Homo sapiens URM1, Ubiquitin-related modifier 1

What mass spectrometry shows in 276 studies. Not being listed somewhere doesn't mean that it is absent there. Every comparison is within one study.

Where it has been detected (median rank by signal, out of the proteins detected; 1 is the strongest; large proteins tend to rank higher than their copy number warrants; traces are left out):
  A375R cells — no. 650 of 5600 (1 study)
  H460 cells — no. 730 of 6500 (1 study)
  SK-MEL-2 cells — no. 990 of 6600 (1 study)
  BT-20 cells — no. 800 of 4000 (1 study)
  MDA-MB-415 cells — no. 870 of 4000 (1 study)
  melanoma cells — no. 1200 of 7400 (1 study)
  SW1463 cells — no. 1400 of 8600 (1 study)
  mobilized peripheral blood CD34+ cells — no. 1400 of 8300 (1 study)
  SK-BR-3 cells — no. 1100 of 4500 (2 studies, 1000 to 1100)
  leukemic stem/progenitor cells — no. 1500 of 7800 (1 study)
  colon organoids — no. 1400 of 6800 (1 study)
  blood outgrowth endothelial cells — no. 1600 of 8300 (1 study)
  semen — no. 730 of 1800 (1 study)
  HEK293A cells — no. 1300 of 4400 (1 study)
  cardiac endothelial cells — no. 1800 of 8400 (1 study)
  liver endothelial cells — no. 1800 of 8400 (1 study)
  urine — no. 960 of 2200 (3 studies, 740 to 1100)
  telencephalic organoids — no. 1600 of 5900 (1 study)
  jejunal mucosa — no. 1700 of 6400 (1 study)
  kidney endothelial cells — no. 1900 of 8500 (1 study)
  HCC1937 cells — no. 1400 of 4100 (1 study)
  HMy2.C1R cells — no. 1900 of 7700 (1 study)
  germinal vesicle oocytes — no. 1700 of 6000 (1 study)
  breast — no. 1900 of 7300 (1 study)
  KGN cells — no. 1500 of 4200 (2 studies, 1400 to 1600)
  A375 cells — no. 1900 of 6500 (6 studies, 690 to 2800)
  jejunal enteroids — no. 1900 of 6700 (1 study)
  cerebral organoids — no. 2000 of 6800 (3 studies, 1900 to 3700)
  tear fluid — no. 1300 of 2700 (2 studies, 1000 to 1500)
  lung endothelial cells — no. 2300 of 8500 (1 study)
  Huh7 cells — no. 2200 of 8200 (5 studies, 1600 to 6600)
  vertebra — no. 1900 of 5700 (1 study)
  BeWo b30 cells — no. 1400 of 3400 (1 study)
  brain endothelial cells — no. 2300 of 8500 (1 study)
  aortic endothelial cells — no. 2400 of 8600 (1 study)
  stem cell-derived islets — no. 1800 of 4700 (1 study)
  skeletal muscle — no. 1500 of 3200 (3 studies, 1000 to 1900)
  iPSC-derived cardiomyocyte differentiation culture — no. 1800 of 4400 (1 study)
  endothelial colony forming cells — no. 2600 of 8300 (1 study)
  K562 cells — no. 2100 of 5800 (12 studies, middle half 1600 to 2700)
  cholangiocytes — no. 2400 of 7500 (1 study)
  T47D cells — no. 2100 of 5600 (5 studies, 1100 to 3500)
  Jurkat cells — no. 2300 of 6700 (6 studies, 1300 to 3600)
  jejunal enterocytes — no. 2200 of 6200 (1 study)
  DLD-1 cells — no. 2800 of 9300 (2 studies, 2700 to 2800)
  RKO cells — no. 2400 of 6700 (2 studies, 1600 to 3100)
  HEK293T cells — no. 2500 of 7100 (13 studies, middle half 1300 to 3200)
  HaCaT cells — no. 2900 of 9000 (2 studies, 2600 to 3100)
  MCF7 cells — no. 2400 of 6400 (12 studies, middle half 1800 to 3400)
  neural stem cells — no. 2800 of 8400 (2 studies, 820 to 4800)
  myocardium — no. 2400 of 6000 (1 study)
  A2780 cells — no. 2700 of 7600 (2 studies, 2000 to 3400)
  MCF10A cells — no. 2800 of 8400 (2 studies, 1700 to 3900)
  cardiac organoids — no. 2000 of 3900 (1 study)
  U2OS cells — no. 2700 of 7100 (6 studies, 2100 to 5800)
  epidermis of skin equivalent — no. 1900 of 3700 (1 study)
  lymphoma cell lines — no. 3100 of 9100 (1 study)
  liver metastasis — no. 2700 of 7000 (1 study)
  EA.hy926 cells — no. 2900 of 7900 (2 studies, 1600 to 4200)
  LPS141 cells — no. 2600 of 6600 (1 study)
  LS1034 cells — no. 2900 of 7900 (1 study)
  A549 cells (Homo sapiens with Influenza A virus) — no. 2800 of 7300 (2 studies, 1900 to 3700)
  NT2 cells — no. 2600 of 6100 (2 studies, 1300 to 3900)
  HCT116 cells — no. 2700 of 6600 (10 studies, middle half 1800 to 4000)
  IMR-90 cells — no. 2900 of 7500 (1 study)
  2-cell embryo — no. 2600 of 6100 (1 study)
  NCI-H2030 cells — no. 2700 of 6200 (1 study)
  BT-474 cells — no. 2600 of 6100 (3 studies, 1300 to 3400)
  LNCaP cells — no. 2800 of 6600 (3 studies, 2600 to 4100)
  HUVEC — no. 3100 of 8500 (3 studies, 2000 to 5800)
  HEK293 Flp-In cells — no. 3200 of 8400 (1 study)
  SW480 cells — no. 3300 of 8800 (2 studies, 1400 to 5100)
  PNT1A cells — no. 2500 of 5300 (1 study)
  DU145 cells — no. 2800 of 6200 (2 studies, 2000 to 3500)
  MEG-01 cells — no. 3100 of 7400 (1 study)
  CD4+ T cells — no. 3100 of 7700 (2 studies, 1300 to 5000)
  liver — no. 2900 of 6500 (2 studies, 1900 to 3900)
  iPSC-derived cardiomyocytes — no. 3400 of 8800 (2 studies, 1600 to 5100)
  exocrine pancreas — no. 2700 of 5800 (2 studies, 1800 to 3700)
  PSN1 cells — no. 3400 of 8900 (1 study)
  pancreatic stellate cells — no. 2300 of 4200 (1 study)
  RPE1 cells — no. 2000 of 3000 (1 study)
  left ventricle — no. 2900 of 6200 (3 studies, 1400 to 3200)
  OE33 cells — no. 2700 of 5500 (1 study)
  MV4-11 cells — no. 3300 of 8100 (2 studies, 2300 to 4300)
  PC-3 cells — no. 3200 of 7600 (3 studies, 1400 to 4700)
  lung tumor — no. 3100 of 6800 (2 studies, 2800 to 3400)
  NCI-H660 cells — no. 3700 of 9500 (1 study)
  skin — no. 2800 of 5400 (1 study)
  bone marrow mesenchymal stromal cells — no. 2900 of 5800 (1 study)
  ovarian tumor — no. 3600 of 8900 (1 study)
  mesenchymal stem cells — no. 2200 of 3300 (1 study)
  skin fibroblasts — no. 2300 of 3500 (1 study)
  MDA-MB-231 cells — no. 3200 of 6700 (6 studies, 2500 to 4700)
  skull — no. 2800 of 5100 (1 study)
  WM239A cells — no. 3300 of 7200 (1 study)
  synovial fibroblasts — no. 3000 of 6000 (1 study)
  U251 cells — no. 2900 of 5400 (1 study)
  UM-UC-3 cells — no. 2900 of 5200 (1 study)
  PANC-1 cells — no. 3700 of 8500 (2 studies, 3400 to 4000)
  pelvis — no. 3000 of 5400 (1 study)
  THP-1 macrophages — no. 2600 of 4100 (2 studies, 1800 to 3400)
  SH-SY5Y cells — no. 3700 of 8200 (4 studies, 1600 to 5900)
  MOLT-4 cells — no. 3200 of 6100 (1 study)
  A549-ACE2 cells (Homo sapiens with Severe acute respiratory syndrome-related coronavirus) — no. 3100 of 5700 (1 study)
  HT-29 cells — no. 4100 of 9400 (2 studies)
  PLB-985 cells — no. 3200 of 5900 (1 study)
  OV81.2 cells — no. 3600 of 7200 (1 study)
  HepG2 cells — no. 3800 of 8200 (8 studies, middle half 3400 to 5400)
  MIA PaCa-2 cells — no. 3500 of 6900 (2 studies, 3200 to 3900)
  MM1 cells — no. 3400 of 6400 (2 studies, 3100 to 3700)
  UT-7 cells — no. 3300 of 5900 (1 study)
  hTERT RPE-1 cells — no. 3300 of 6100 (2 studies, 2600 to 4100)
  interventricular septum — no. 3200 of 5400 (1 study)
  OCI-AML3 cells — no. 3100 of 5100 (2 studies, 2300 to 3900)
  T24 cells — no. 3800 of 7700 (2 studies)
  tonsil — no. 3100 of 5000 (1 study)
  HT-1080 cells — no. 3600 of 6600 (2 studies, 3200 to 4000)
  A549 cells — no. 3900 of 7700 (10 studies, middle half 2700 to 4700)
  A549-ACE2 cells — no. 3200 of 5400 (2 studies, 3200 to 3300)
  RS4;11 cells — no. 3400 of 5800 (1 study)
  head and neck squamous cell carcinoma tumor — no. 4200 of 9200 (1 study)
  HEK293 cells — no. 3900 of 7600 (16 studies, middle half 2400 to 4100)
  induced pluripotent stem cells — no. 3900 of 7800 (5 studies, 1300 to 4900)
  sperm — no. 3200 of 5000 (3 studies, 890 to 3600)
  THP-1 cells — no. 3200 of 5100 (3 studies, 2700 to 3900)
  SaOS-2 cells — no. 3300 of 5400 (2 studies, 2600 to 4100)
  T-ALL cells — no. 3900 of 7500 (1 study)
  Mono-Mac-6 cells — no. 3500 of 6000 (1 study)
  ML-2 cells — no. 3500 of 5800 (1 study)
  H441 cells — no. 4000 of 7700 (2 studies, 3800 to 4200)
  BLM cells — no. 4000 of 7700 (1 study)
  SNU-C5 cells — no. 4100 of 8000 (1 study)
  naive T cells — no. 3400 of 5400 (1 study)
  THP-1 cells (Homo sapiens with Semliki Forest virus) — no. 3300 of 4900 (1 study)
  Ramos cells — no. 3500 of 5500 (2 studies, 2300 to 4600)
  MM6 cells — no. 3600 of 5900 (1 study)
  MDA-MB-231-LM2 cells — no. 3500 of 5600 (1 study)
  SNU-C5 cells (Homo sapiens with Escherichia coli) — no. 4500 of 9100 (1 study)
  N/TERT keratinocytes — no. 3200 of 4700 (1 study)
  neural progenitor cells — no. 4100 of 7500 (2 studies, 3200 to 5000)
  GAMG cells — no. 4000 of 7000 (2 studies, 3900 to 4000)
  SD-1 cells — no. 3600 of 5700 (1 study)
  HAP1 cells — no. 4100 of 7300 (6 studies, 1900 to 6100)
  A549-ACE2 cells (Homo sapiens with Severe acute respiratory syndrome coronavirus 2) — no. 3500 of 5400 (2 studies, 3400 to 3600)
  U-87 MG cells — no. 4200 of 7900 (2 studies, 3300 to 5200)
  KG-1 cells — no. 3700 of 6000 (1 study)
  Burkitt lymphoma tumor — no. 3300 of 4900 (1 study)
  cultured adipocytes — no. 3700 of 6000 (1 study)
  HL-60 cells — no. 3600 of 5700 (3 studies, 3400 to 3800)
  AC16 cells — no. 3900 of 6500 (2 studies, 3700 to 4100)
  BT-549 cells — no. 4100 of 7000 (1 study)
  OVCAR-8 cells — no. 3800 of 6000 (1 study)
  LS180 cells — no. 5100 of 11000 (1 study)
  HMC3 cells — no. 4400 of 8200 (1 study)
  iPSC-derived cardiac cells — no. 4100 of 6800 (1 study)
  cultured cancer cells — no. 4500 of 8300 (1 study)
  NB4 cells — no. 3800 of 6000 (1 study)
  pancreatic islets — no. 4100 of 6900 (1 study)
  tumor pericytes — no. 3800 of 5600 (1 study)
  SK-MEL-147 cells — no. 4500 of 8000 (1 study)
  EOL-1 cells — no. 3900 of 5900 (1 study)
  1BR3-hTERT cells — no. 4400 of 7400 (1 study)
  memory T cells — no. 3800 of 5500 (1 study)
  PL-21 cells — no. 3900 of 5700 (1 study)
  SUM159PT cells — no. 3900 of 5600 (1 study)
  SW620 cells — no. 4200 of 6500 (1 study)
  SKM-1 cells — no. 4000 of 6000 (1 study)
  fibroblasts — no. 4500 of 7600 (1 study)
  lung — no. 4800 of 8300 (2 studies, 2900 to 6600)
  monocyte-derived macrophages — no. 4000 of 5800 (3 studies, 3100 to 4100)
  colorectal tumor — no. 5200 of 10000 (1 study)
  Kasumi-1 cells — no. 4000 of 5900 (1 study)
  KG-1a cells — no. 4100 of 6000 (1 study)
  SK-N-BE(2) cells — no. 4100 of 6000 (1 study)
  U-937 cells — no. 4100 of 5800 (1 study)
  OCI-AML2 cells — no. 4200 of 6100 (1 study)
  Flp-In 293 cells — no. 4900 of 7700 (1 study)
  NCI-H1975 cells — no. 5100 of 7900 (1 study)
  hESC-derived organoids — no. 4800 of 7200 (1 study)
  SK-MEL-28 cells — no. 6000 of 11000 (1 study)
  iPSC-derived astrocytes (Homo sapiens with JC polyomavirus) — no. 5100 of 7600 (1 study)
  induced neurons — no. 5200 of 7600 (1 study)
  T-REx-293 cells — no. 5700 of 8900 (1 study)
  medulloblastoma — no. 5500 of 8200 (1 study)
  Merkel cell carcinoma xenograft tumor (Homo sapiens with Mus musculus) — no. 6300 of 11000 (1 study)
  OPM-2 cells — no. 5500 of 8100 (1 study)
  medulloblastoma tumor — no. 5600 of 8300 (1 study)
  prostate cancer cells — no. 6200 of 9600 (1 study)
  1321N1 cells — no. 7500 of 11000 (1 study)

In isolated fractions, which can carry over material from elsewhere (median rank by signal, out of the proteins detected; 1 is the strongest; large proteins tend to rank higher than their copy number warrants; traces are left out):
  BEAS-2B cells, cytoplasm — no. 890 of 3800 (1 study)
  LS1034 cells, culture medium — no. 1300 of 5700 (1 study)
  IMR-90 cells, soluble fraction — no. 1800 of 7100 (1 study)

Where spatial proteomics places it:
  cytosol — U2OS cells, NCI-H1568 cells, NCI-H2009 cells, HEK293 cells, SGBS preadipocytes, A549 cells

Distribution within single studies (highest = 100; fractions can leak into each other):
  haematopoietic and lymphoid cancer cell lines 100, autonomic ganglia cancer cell lines 74, skin cancer cell lines 71, thyroid cancer cells 70, down to esophagus cancer cell lines 27
  G-361 cells 100, SK-MEL-3 cells 62, SH-4 cells 55, A375 cells 55, down to SK-MEL-1 cells 31
  SNU-387 cells 100, PH5CH hepatocytes 95, Huh7 cells 87, Hep3B cells 76, down to HepG2 cells 32
  SK-MEL-2 cells 100, BLM cells 96, MCF7 cells 85, SK-MEL-147 cells 78, down to A431 cells 29
  RKO cells 100, Jurkat cells 22, GAMG cells 18, HepG2 cells 16, down to MCF7 cells 12
  PH5CM-LTb1 cells 100, PH5CH-LTm cells 85, SNU-387 cells 81, PH5CH cells 78, down to HepG2 cells 27
  fractions of neural stem cells: cytosol 100, whole 74, nucleus 32
  fractions of MDA-MB-231 cells: blebbisomes 100, motile vesicles 69, large extracellular vesicles 56, small extracellular vesicles 26

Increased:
  human A375 melanoma cells; gemcitabine (20 nM, 24 h) vs untreated: 1.7× (n=3)
  human BeWo b30 placental choriocarcinoma cells; lavender essential oil (30 ug/ml, 48 h) vs DMSO: 4.8× (n=4)
  human HEK293T cells; NDUFS2 knockout vs wild type: 1.9× (n=3)
  proliferative early-passage human IMR90 lung fibroblasts; Inflachromene (5 days) vs untreated: 1.9× (n=3)
  human K029A melanoma cells; chronic BRAF-inhibitor resistant vs parental, both DMSO-treated: 1.5× (n=3)
  human MDA-MB-231 breast cancer cells; WEHI-092 (6 h) vs DMSO: 1.5× (n=5)
  WHO grade I meningioma tumour tissue from patients; formalin-fixed paraffin-embedded vs fresh frozen preservation: 4.7× (n=8)
  human MIA PaCa-2 pancreatic cancer cells; hydroxychloroquine vs water control: 1.7× (n=3)
  primary human myotubes differentiated in culture from skeletal muscle myoblasts in serum-free medium; IGF1 supplementation vs none, day 7 of differentiation: 3.9× (n=4)
  human NCI-H1944 lung adenocarcinoma cells; IFN-γ (48 h) vs no IFN-γ, both with negative control siRNA: 1.4× (n=3)
  in vitro differentiated human SGBS adipocytes; 10 µM TBBPS vs DMSO (8 days): 1.7× (n=4)
  human SUM159 breast cancer cells; MZ1-resistant vs parental: 2.1× (n=4)
  human SW1222 colorectal cancer cells; hypoxia vs normoxia, both at pH 7.4: 4.5× (n=3)
  human U-2 OS osteosarcoma cells; 32 °C vs 37 °C in CPSF6 knockdown cells: 1.8× (n=4)
  chromatin fraction of human U2OS cells; H2O2 (60 min) vs untreated: quantified only in H2O2 60 min (n=4)
  urine of people in living kidney transplantation; recipients 4 weeks after transplantation vs donors before transplantation: 2× (n=23)
  urine of people in living kidney transplantation; recipients 1 year after transplantation vs donors before transplantation: 3.1× (n=4)

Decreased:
  human neural stem cells differentiated in culture for 14 days vs human neural stem cells in culture; 14 days of differentiation (PBS) vs undifferentiated: 2.7× (n=3)
  adipocytes differentiated in culture from stromal vascular fraction cells of human subcutaneous adipose tissue; rosiglitazone vs solvent control: 2× (n=7)
  human HEK293T cells; chronic heat stress 39 °C for 4 days vs 37 °C, wild type: 1.8× (n=3)
  human HEK293T cells; chronic heat stress 39 °C for 1 day vs 37 °C, Hsp90α knockout: 1.7× (n=3)
  human HEK293T cells; chronic heat stress 39 °C for 4 days vs 37 °C, Hsp90α knockout: 1.7× (n=3)
  human HEK293T cells; chronic heat stress 39 °C for 1 day vs 37 °C, Hsp90β knockout: 1.7× (n=3)
  human HEK293T cells; chronic heat stress 39 °C for 4 days vs 37 °C, Hsp90β knockout: 2× (n=3)
  H9 human embryonic stem cells differentiating into induced neurons by NGN2 induction; day 8 vs day 0 of neuronal differentiation: 1.4× (n=2)
  H9 human embryonic stem cells differentiating into induced neurons by NGN2 induction; day 10 vs day 0 of neuronal differentiation: 1.4× (n=2)
  H9 human embryonic stem cells differentiating into induced neurons by NGN2 induction; day 12 vs day 0 of neuronal differentiation: 1.3× (n=2)
  human Jurkat T cells; activation for 6 h vs unstimulated: 3.1× (n=3)
  human Jurkat T cells; activation for 18 h vs unstimulated: 2.6× (n=3)
  human K029A melanoma cells; pitavastatin (24 h) vs DMSO, in BRAF-inhibitor resistant cells: 1.3× (n=3)
  human K562 cells with SNORD91A gene inactivated; PMA vs untreated, in SNORD91A-inactivated cells: 1.9× (n=4)
  human LNCaP cells; compound T (48 h) vs DMSO: 1.9× (n=3)
  human LUHMES cells differentiated towards neurons in culture; day 15 of differentiation vs day 0, wild type: 2× (n=3)
  human MDA-MB-231 breast cancer cells; palbociclib (7 days) vs DMSO, in serum-containing medium: 1.5× (n=2)
  human MDA-MB-231 breast cancer cells; palbociclib (7 days) vs DMSO, serum-free medium for the last 24 h: 1.3× (n=3)
  serum-free culture medium of human MDA-MB-231 breast cancer cells; palbociclib (7 days) vs DMSO: 1.3× (n=3)
  human PC3 prostate cancer cells vs human RWPE-1 benign prostate epithelial cells; PC3 prostate cancer cells vs benign RWPE-1 cells, both in MEM: 1.9× (n=3)
  human PC3 cells; compound T (48 h) vs DMSO: 2.1× (n=3)
  human SH-SY5Y neuroblastoma cells; retinoic acid in 10% FBS for 6 days vs undifferentiated: 2× (n=3)
  human SH-SY5Y neuroblastoma cells; retinoic acid then retinoic acid plus TPA in 10% FBS for 6 days vs undifferentiated: 2.4× (n=3)

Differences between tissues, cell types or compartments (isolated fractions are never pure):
  Homo sapiens; cultured fibroblasts vs cultured keratinocytes: quantified only in fibroblasts (n=5)
  Homo sapiens; HepG2 cells vs PH5CH hepatocytes: 2.9× lower (n=3)
  Homo sapiens; hiPS cells vs HEK293 cells, both carrying inducible KRAB-dCas9: 1.9× higher (n=3)
  extracellular vesicles from human MDA-MB-231 breast cancer cells; MoVes vs small EVs: 2.7× higher (n=3)
  human neural stem cells; nucleus vs whole cell input: 2.2× lower (n=4)
  human neural stem cells; nucleus vs cytosol: 2.6× lower (n=4)
  Homo sapiens; ductal organoids vs exocrine tissue: 5.7× lower (n=2)
  Homo sapiens skeletal muscle fibers; fast-twitch vs slow-twitch fibers, before training: quantified only in Fast fibers pre (n=5)